**Danio rerio Mitogen-activated protein kinase 8 (mapk8)**

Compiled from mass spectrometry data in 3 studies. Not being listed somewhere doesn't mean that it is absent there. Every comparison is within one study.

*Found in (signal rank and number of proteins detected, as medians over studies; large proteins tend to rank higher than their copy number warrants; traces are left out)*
- larval trunk	#2100 of 5700 (1 study)
- PAC2 cells	#3100 of 6400 (1 study)
- embryo	#4500 of 7700 (1 study)